Title: SORD (Sorbitol dehydrogenase) in Macaca mulatta [F6XVN0]

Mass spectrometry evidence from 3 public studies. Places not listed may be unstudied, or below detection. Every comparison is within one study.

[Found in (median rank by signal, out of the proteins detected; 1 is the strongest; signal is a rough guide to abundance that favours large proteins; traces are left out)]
- liver	#66 of 4900 (1 study)
- seminal plasma	#71 of 1600 (1 study)
- kidney	#420 of 5900 (1 study)
- pancreas	#410 of 5300 (1 study)
- adrenal gland	#690 of 7100 (1 study)
- hypothalamus	#890 of 6100 (1 study)
- thyroid gland	#1200 of 5000 (1 study)
- ileocecum	#1400 of 5300 (1 study)
- ovary	#1300 of 4400 (1 study)
- cecum	#1600 of 6500 (1 study)
- hippocampus	#1600 of 5800 (1 study)
- uterus	#1400 of 4800 (1 study)
- fallopian tube	#1800 of 6400 (1 study)
- femoral artery	#1500 of 3500 (1 study)
- aortic arch	#2000 of 4800 (1 study)
- carotid artery	#2200 of 4500 (1 study)
- spleen	#2700 of 6400 (1 study)
- frontal pole	#2800 of 6000 (1 study)
- supramarginal gyrus	#2900 of 6200 (1 study)
- duodenum	#3000 of 5900 (1 study)
- superior temporal gyrus	#3100 of 6000 (1 study)
- stomach	#3400 of 6600 (1 study)
- thymus	#3600 of 6800 (1 study)
- lung	#4100 of 6200 (1 study)
- pituitary gland	#4600 of 7200 (1 study)

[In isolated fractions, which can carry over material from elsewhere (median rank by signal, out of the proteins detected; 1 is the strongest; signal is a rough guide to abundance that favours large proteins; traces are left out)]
- lens nucleus, water-soluble fraction	#41 of 180 (1 study)
- lens nucleus, water-insoluble fraction	#52 of 270 (1 study)

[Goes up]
- supramarginal gyrus of the brain of female rhesus macaques | elderly (23-27 years) vs juvenile (3 years) | 1.8× (n=4)